Whole-cell proteome of an engineered Pseudomonas putida KT2440 strain grown with D-alanine [1-261 of 2090]

This strain carries gene deletions predicted by a genome-scale metabolic model to tie glutamine production to growth on p-coumarate, a lignin-derived aromatic acid. Glutamine is the precursor of the blue pigment indigoidine. The cells were grown to mid-log phase in M9 minimal medium with D-alanine as a supplement, without p-coumarate or L-malate, and whole-cell proteins were measured by label-free data-independent acquisition.

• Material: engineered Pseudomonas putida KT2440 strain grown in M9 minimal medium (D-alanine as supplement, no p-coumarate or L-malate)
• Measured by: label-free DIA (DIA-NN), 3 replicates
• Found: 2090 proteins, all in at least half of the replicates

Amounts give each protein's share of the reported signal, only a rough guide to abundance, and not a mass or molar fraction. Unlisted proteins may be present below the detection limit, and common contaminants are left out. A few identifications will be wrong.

| Rank | Symbol | Protein | Share (%) |
| --- | --- | --- | --- |
| 1 | tufB | Elongation factor Tu-B | 3.4 |
| 2 | groEL | Chaperonin GroEL | 1.4 |
| 3 | arcA | Arginine deiminase | 1.3 |
| 4 | atpD | ATP synthase subunit beta | 1.2 |
| 5 | fusA | Elongation factor G 1 | 1.2 |
| 6 | aldB-I | Aldehyde dehydrogenase | 1.1 |
| 7 | atpA | ATP synthase subunit alpha | 1 |
| 8 | arcB | Ornithine carbamoyltransferase, catabolic | 0.92 |
| 9 | tsaA | Thioredoxin peroxidase | 0.92 |
| 10 | rpoB | DNA-directed RNA polymerase subunit beta | 0.92 |
| 11 | rpsA | 30S ribosomal protein S1 | 0.87 |
| 12 | rpoC | DNA-directed RNA polymerase subunit beta' | 0.83 |
| 13 | dnaK | Chaperone protein DnaK | 0.78 |
| 14 | sucC | Succinate--CoA ligase [ADP-forming] subunit beta | 0.77 |
| 15 | pydX | dihydrouracil dehydrogenase (NAD(+)) | 0.74 |
| 16 | hyuC | N-carbamoyl-beta-alanine amidohydrolase/allantoine amidohydrolase 2 | 0.72 |
| 17 | adhP | alcohol dehydrogenase | 0.71 |
| 18 | idh | Isocitrate dehydrogenase [NADP] | 0.67 |
| 19 | rplL | Large ribosomal subunit protein bL12 | 0.64 |
| 20 | rplA | Large ribosomal subunit protein uL1 | 0.63 |
| 21 | aceE | Pyruvate dehydrogenase E1 component | 0.63 |
| 22 | acnB | Aconitate hydratase B | 0.63 |
| 23 | PP_4867 | Branched-chain amino acid ABC transporter, periplasmic amino acid-binding protein (BraC-like) | 0.61 |
| 24 | pydA | dihydrouracil dehydrogenase (NAD(+)) | 0.58 |
| 25 | lpdG | Dihydrolipoyl dehydrogenase | 0.58 |
| 26 | rplE | Large ribosomal subunit protein uL5 | 0.55 |
| 27 | tsf | Elongation factor Ts | 0.53 |
| 28 | maeB | NADP-dependent malic enzyme | 0.52 |
| 29 | clpB | Chaperone protein ClpB | 0.52 |
| 30 | sucD | Succinate--CoA ligase [ADP-forming] subunit alpha | 0.52 |
| 31 | ilvC | Ketol-acid reductoisomerase (NADP(+)) | 0.49 |
| 32 | rpsD | Small ribosomal subunit protein uS4 | 0.49 |
| 33 | leuA | 2-isopropylmalate synthase | 0.47 |
| 34 | oprI | Major outer membrane lipoprotein | 0.47 |
| 35 | yeaG | Protein kinase | 0.44 |
| 36 | rpoA | DNA-directed RNA polymerase subunit alpha | 0.44 |
| 37 | oadA |  | 0.43 |
| 38 | gltI | Glutamate / aspartate ABC transporter-periplasmic binding protein | 0.43 |
| 39 | gltA | Citrate synthase | 0.43 |
| 40 | gap-2 |  | 0.43 |
| 41 | sucA | 2-oxoglutarate dehydrogenase E1 component | 0.43 |
| 42 | rpsB | Small ribosomal subunit protein uS2 | 0.42 |
| 43 | rplB | Large ribosomal subunit protein uL2 | 0.41 |
| 44 | rpsG | Small ribosomal subunit protein uS7 | 0.41 |
| 45 | carB | Carbamoyl phosphate synthase large chain | 0.4 |
| 46 | tig | Trigger factor | 0.4 |
| 47 | dadA2 | D-amino acid dehydrogenase 2 | 0.4 |
| 48 | hupB | DNA-binding protein HU-beta | 0.39 |
| 49 | ppsA | Phosphoenolpyruvate synthase | 0.39 |
| 50 | tolC | Agglutination protein | 0.38 |
| 51 | pnp | Polyribonucleotide nucleotidyltransferase | 0.37 |
| 52 | htpG | Chaperone protein HtpG | 0.37 |
| 53 | rpsC | Small ribosomal subunit protein uS3 | 0.36 |
| 54 | rplJ | Large ribosomal subunit protein uL10 | 0.36 |
| 55 | sucB | Dihydrolipoyllysine-residue succinyltransferase component of 2-oxoglutarate dehydrogenase complex | 0.35 |
| 56 | PP_2247 | Endoribonuclease | 0.35 |
| 57 | rplO | Large ribosomal subunit protein uL15 | 0.34 |
| 58 | glnA | Glutamine synthetase | 0.34 |
| 59 | cspA-II | Nucleic acid cold-shock chaperone | 0.34 |
| 60 | rplF | Large ribosomal subunit protein uL6 | 0.33 |
| 61 | groES | Co-chaperonin GroES | 0.31 |
| 62 | aceF | Acetyltransferase component of pyruvate dehydrogenase complex | 0.31 |
| 63 | rplI | Large ribosomal subunit protein bL9 | 0.31 |
| 64 | rplD | Large ribosomal subunit protein uL4 | 0.31 |
| 65 | rpsJ | Small ribosomal subunit protein uS10 | 0.31 |
| 66 | nrdA | Ribonucleoside-diphosphate reductase | 0.31 |
| 67 | pycA | Biotin carboxylase | 0.3 |
| 68 | dppA-III | Dipeptide ABC transporter-periplasmic binding protein | 0.3 |
| 69 | gdhB | NAD-specific glutamate dehydrogenase | 0.29 |
| 70 | argG | Argininosuccinate synthase | 0.29 |
| 71 | rpsE | Small ribosomal subunit protein uS5 | 0.29 |
| 72 | dps | DNA-binding stress protein | 0.28 |
| 73 | rpsI | Small ribosomal subunit protein uS9 | 0.28 |
| 74 | rne | Ribonuclease E | 0.28 |
| 75 | rplC | Large ribosomal subunit protein uL3 | 0.28 |
| 76 | rplP | Large ribosomal subunit protein uL16 | 0.27 |
| 77 | etfB | Electron transfer flavoprotein subunit beta | 0.26 |
| 78 | infB | Translation initiation factor IF-2 | 0.26 |
| 79 | icd | Isocitrate dehydrogenase [NADP] | 0.26 |
| 80 | PP_0897 | Fumarate hydratase class I | 0.25 |
| 81 | PP_0766 | DUF1329 domain-containing protein | 0.25 |
| 82 | rpsH | Small ribosomal subunit protein uS8 | 0.25 |
| 83 | rplY | Large ribosomal subunit protein bL25 | 0.25 |
| 84 | valS | Valine--tRNA ligase | 0.25 |
| 85 | PP_2648 | Universal stress protein family | 0.24 |
| 86 | proC | Pyrroline-5-carboxylate reductase | 0.24 |
| 87 | spuD | Spermidine/putrescine ABC transporter-periplasmic subunit | 0.24 |
| 88 | arcC | Carbamate kinase | 0.24 |
| 89 | rplR | Large ribosomal subunit protein uL18 | 0.24 |
| 90 | PP_1366 | Transcriptional regulator MvaT, P16 subunit | 0.24 |
| 91 | aspS | Aspartate--tRNA(Asp/Asn) ligase | 0.24 |
| 92 | glyA2 | Serine hydroxymethyltransferase 2 | 0.24 |
| 93 | sodB | Superoxide dismutase [Fe] | 0.23 |
| 94 | sdhA | Succinate dehydrogenase flavoprotein subunit | 0.23 |
| 95 | tufA | Elongation factor Tu-A | 0.23 |
| 96 | purL | Phosphoribosylformylglycinamidine synthase | 0.23 |
| 97 | braC |  | 0.23 |
| 98 | katG | Catalase-peroxidase | 0.23 |
| 99 | ndk | Nucleoside diphosphate kinase | 0.22 |
| 100 | metK | S-adenosylmethionine synthase | 0.22 |
| 101 | rplK | Large ribosomal subunit protein uL11 | 0.22 |
| 102 | eno | Enolase | 0.21 |
| 103 | rplN | Large ribosomal subunit protein uL14 | 0.21 |
| 104 | fda |  | 0.21 |
| 105 | atpF | ATP synthase subunit b | 0.21 |
| 106 | atpG | ATP synthase gamma chain | 0.21 |
| 107 | PP_0985 |  | 0.2 |
| 108 | pepA | Probable cytosol aminopeptidase | 0.2 |
| 109 | PP_1478 | Xenobiotic reductase | 0.2 |
| 110 | gcvT-I | aminomethyltransferase | 0.2 |
| 111 | davD | Glutarate-semialdehyde dehydrogenase | 0.2 |
| 112 | rpsM | Small ribosomal subunit protein uS13 | 0.2 |
| 113 | nuoG | NADH-quinone oxidoreductase subunit G | 0.2 |
| 114 | etfA | Electron transfer flavoprotein subunit alpha | 0.2 |
| 115 | ygaU | Potassium binding protein Kbp | 0.2 |
| 116 | ilvE | Branched-chain-amino-acid aminotransferase | 0.2 |
| 117 | efp | Elongation factor P | 0.19 |
| 118 | PP_3784 | Chorismatase FkbO/Hyg5-like N-terminal domain-containing protein | 0.19 |
| 119 | PP_5007 | Polyhydroxyalkanoate granule-associated protein GA2 | 0.19 |
| 120 | davT | 5-aminovalerate aminotransferase DavT | 0.19 |
| 121 | aapJ |  | 0.19 |
| 122 | nusA | Transcription termination/antitermination protein NusA | 0.19 |
| 123 | rpsK | Small ribosomal subunit protein uS11 | 0.19 |
| 124 | rpsQ | Small ribosomal subunit protein uS17 | 0.19 |
| 125 | accC | Biotin carboxylase | 0.19 |
| 126 | rpsF | Small ribosomal subunit protein bS6 | 0.18 |
| 127 | prlC | oligopeptidase A | 0.18 |
| 128 | cynT | Carbonic anhydrase | 0.18 |
| 129 | ansB | Glutaminase-asparaginase | 0.18 |
| 130 | rho | Transcription termination factor Rho | 0.18 |
| 131 | hpf | Ribosome hibernation promoting factor | 0.18 |
| 132 | oprF | Outer membrane porin F | 0.17 |
| 133 | PP_4473 | Aspartate kinase | 0.17 |
| 134 | gmd | GDP-mannose 4,6-dehydratase | 0.17 |
| 135 | purA | Adenylosuccinate synthetase | 0.17 |
| 136 | cysI | Sulphite reductase hemoprotein, beta subunit | 0.17 |
| 137 | adk | Adenylate kinase | 0.17 |
| 138 | cysNC | Sulfate adenylyltransferase subunit 1 | 0.17 |
| 139 | leuB | 3-isopropylmalate dehydrogenase | 0.17 |
| 140 | rplS | Large ribosomal subunit protein bL19 | 0.17 |
| 141 | argS | Arginine--tRNA ligase | 0.17 |
| 142 | PP_4870 | Azurin | 0.17 |
| 143 | tyrB | Aminotransferase | 0.16 |
| 144 | leuC | 3-isopropylmalate dehydratase large subunit | 0.16 |
| 145 | ettA | Energy-dependent translational throttle protein EttA | 0.16 |
| 146 | ilvD | Dihydroxy-acid dehydratase | 0.16 |
| 147 | fabV | Enoyl-[acyl-carrier-protein] reductase [NADH] | 0.16 |
| 148 | tktA | Transketolase | 0.16 |
| 149 | serA | D-3-phosphoglycerate dehydrogenase | 0.16 |
| 150 | guaA | GMP synthase [glutamine-hydrolyzing] | 0.16 |
| 151 | pepN | Aminopeptidase N | 0.16 |
| 152 | ilvB |  | 0.15 |
| 153 | pykA | Pyruvate kinase | 0.15 |
| 154 | gltB | Glutamate synthase [NADPH] large chain | 0.15 |
| 155 | alaS | Alanine--tRNA ligase | 0.15 |
| 156 | clpV | Protein ClpV1 | 0.15 |
| 157 | trx-2 |  | 0.15 |
| 158 | rplU | Large ribosomal subunit protein bL21 | 0.15 |
| 159 | thiC | Phosphomethylpyrimidine synthase | 0.15 |
| 160 | rpsL | Small ribosomal subunit protein uS12 | 0.15 |
| 161 | argT | Lysine / arginine / ornithine ABC transporter-periplasmic binding protein | 0.14 |
| 162 | puuD | Uricase/urate oxidase | 0.14 |
| 163 | leuD | 3-isopropylmalate dehydratase small subunit | 0.14 |
| 164 | rpsN | Small ribosomal subunit protein uS14 | 0.14 |
| 165 | PP_3775 | Sarcosine oxidase | 0.14 |
| 166 | rpsR | Small ribosomal subunit protein bS18 | 0.14 |
| 167 | rpmC | Large ribosomal subunit protein uL29 | 0.14 |
| 168 | PP_0596 | Omega-amino acid--pyruvate aminotransferase | 0.14 |
| 169 | lon-II | Lon protease | 0.14 |
| 170 | sdhB | Succinate dehydrogenase iron-sulfur subunit | 0.14 |
| 171 | gcvP1 | Glycine dehydrogenase (decarboxylating) 1 | 0.14 |
| 172 | lysS | Lysine--tRNA ligase | 0.14 |
| 173 | grpE | Protein GrpE | 0.14 |
| 174 | rpsS | Small ribosomal subunit protein uS19 | 0.14 |
| 175 | prs | Ribose-phosphate pyrophosphokinase | 0.14 |
| 176 | acpP | Acyl carrier protein | 0.14 |
| 177 | clpX | ATP-dependent Clp protease ATP-binding subunit ClpX | 0.14 |
| 178 | glcB | Malate synthase G | 0.14 |
| 179 | fabG | 3-oxoacyl-[acyl-carrier-protein] reductase | 0.14 |
| 180 | clpA | ATP-dependent serine protease | 0.13 |
| 181 | pyrG | CTP synthase | 0.13 |
| 182 | leuS | Leucine--tRNA ligase | 0.13 |
| 183 | pgk | Phosphoglycerate kinase | 0.13 |
| 184 | rpmA | Large ribosomal subunit protein bL27 | 0.13 |
| 185 | hemN | Coproporphyrinogen-III oxidase | 0.13 |
| 186 | rpsU | Small ribosomal subunit protein bS21 | 0.13 |
| 187 | hslU | ATP-dependent protease ATPase subunit HslU | 0.13 |
| 188 | mmsA-I | methylmalonate-semialdehyde dehydrogenase (CoA acylating) | 0.13 |
| 189 | ccoP-I | Cbb3-type cytochrome c oxidase subunit | 0.13 |
| 190 | fpr |  | 0.13 |
| 191 | rplQ | Large ribosomal subunit protein bL17 | 0.13 |
| 192 | trpE | Anthranilate synthase component 1 | 0.13 |
| 193 | dadX | Alanine racemase, catabolic | 0.13 |
| 194 | rpsP | Small ribosomal subunit protein bS16 | 0.12 |
| 195 | glnK | Activator of NRII(GlnL/NtrB) phosphatase | 0.12 |
| 196 | frr | Ribosome-recycling factor | 0.12 |
| 197 | ftsZ | Cell division protein FtsZ | 0.12 |
| 198 | typA | Large ribosomal subunit assembly factor BipA | 0.12 |
| 199 | proS | Proline--tRNA ligase | 0.12 |
| 200 | rplM | Large ribosomal subunit protein uL13 | 0.12 |
| 201 | ileS | Isoleucine--tRNA ligase | 0.12 |
| 202 | asd | Aspartate-semialdehyde dehydrogenase | 0.12 |
| 203 | secA | Protein translocase subunit SecA | 0.12 |
| 204 | fabB | 3-oxoacyl-[acyl-carrier-protein] synthase 1 | 0.12 |
| 205 | atpC | ATP synthase epsilon chain | 0.12 |
| 206 | trxB | Thioredoxin reductase | 0.12 |
| 207 | pal | Peptidoglycan-associated lipoprotein | 0.12 |
| 208 | thrC | Threonine synthase | 0.12 |
| 209 | mqo1 | Probable malate:quinone oxidoreductase 1 | 0.11 |
| 210 | rplW | Large ribosomal subunit protein uL23 | 0.11 |
| 211 | rpmB | Large ribosomal subunit protein bL28 | 0.11 |
| 212 | rplV | Large ribosomal subunit protein uL22 | 0.11 |
| 213 | dnaN | Beta sliding clamp | 0.11 |
| 214 | prpC | Citrate synthase | 0.11 |
| 215 | rplT | Large ribosomal subunit protein bL20 | 0.11 |
| 216 | rplX | Large ribosomal subunit protein uL24 | 0.11 |
| 217 | rpoD | RNA polymerase sigma factor RpoD | 0.11 |
| 218 | PP_1325 | Lipoprotein | 0.11 |
| 219 | PP_1726 | ABC transporter, periplasmic binding protein | 0.1 |
| 220 | kauB | 4-guanidinobutyraldehyde dehydrogenase | 0.1 |
| 221 | rpsT | Small ribosomal subunit protein bS20 | 0.1 |
| 222 | PP_4435 | RidA family protein | 0.1 |
| 223 | acsA1 | Acetyl-coenzyme A synthetase 1 | 0.1 |
| 224 | artJ | L-arginine ABC transporter-periplasmic binding subunit | 0.1 |
| 225 | nuoC | NADH-quinone oxidoreductase subunit C/D | 0.098 |
| 226 | ppa | Inorganic pyrophosphatase | 0.097 |
| 227 | ppiC-II | Peptidyl-prolyl cis-trans isomerase C (Rotamase C) | 0.096 |
| 228 | glyS | Glycine--tRNA ligase beta subunit | 0.096 |
| 229 | dppA |  | 0.096 |
| 230 | guaB | Inosine-5'-monophosphate dehydrogenase | 0.095 |
| 231 | ftsH | ATP-dependent zinc metalloprotease FtsH | 0.095 |
| 232 | purT | Formate-dependent phosphoribosylglycinamide formyltransferase | 0.095 |
| 233 | dadA1 | D-amino acid dehydrogenase 1 | 0.095 |
| 234 | fliY | Periplasmic cystine-binding protein | 0.095 |
| 235 | PP_2187 | Universal stress protein family | 0.095 |
| 236 | purM | Phosphoribosylformylglycinamidine cyclo-ligase | 0.093 |
| 237 | qor-I | NADPH:quinone reductase | 0.093 |
| 238 | glgP | Alpha-1,4 glucan phosphorylase | 0.092 |
| 239 | metG | Methionine--tRNA ligase | 0.092 |
| 240 | pheT | Phenylalanine--tRNA ligase beta subunit | 0.091 |
| 241 | hflC | Protein HflC | 0.091 |
| 242 | gyrA | DNA gyrase subunit A | 0.091 |
| 243 | accB | Biotin carboxyl carrier protein of acetyl-CoA carboxylase | 0.091 |
| 244 | PP_3089 | Type VI secretion system effector, Hcp1 family | 0.091 |
| 245 | acnA-II | aconitate hydratase | 0.091 |
| 246 | gyrB | DNA gyrase subunit B | 0.09 |
| 247 | argC1 | N-acetyl-gamma-glutamyl-phosphate reductase 1 | 0.089 |
| 248 | pgi2 | Glucose-6-phosphate isomerase 2 | 0.089 |
| 249 | ahpC | Alkyl hydroperoxide reductase C | 0.089 |
| 250 | cysK | Cysteine synthase | 0.089 |
| 251 | PP_4684 | Aminoglycoside phosphotransferase domain-containing protein | 0.089 |
| 252 | lpxC | UDP-3-O-acyl-N-acetylglucosamine deacetylase | 0.089 |
| 253 | carA | Carbamoyl phosphate synthase small chain | 0.088 |
| 254 | hflK | Protein HflK | 0.088 |
| 255 | ptsP | phosphoenolpyruvate--protein phosphotransferase | 0.088 |
| 256 | tpx | Thiol peroxidase | 0.087 |
| 257 | PP_2396 | DUF4174 domain-containing protein | 0.085 |
| 258 | serS | Serine--tRNA ligase | 0.085 |
| 259 | bfr |  | 0.084 |
| 260 | PP_3091 | ImcF-like family protein | 0.083 |
| 261 | PP_0753 | Lipoprotein | 0.083 |

Translation factors, chaperones, ATP synthase and citric acid cycle enzymes lead the list, as expected for growing bacteria. The arginine deiminase pathway enzymes arginine deiminase and catabolic ornithine carbamoyltransferase rank unusually high; this route is typically induced when oxygen is limited. D-amino acid dehydrogenase DadA2, which can oxidise D-alanine, is also among the abundant proteins.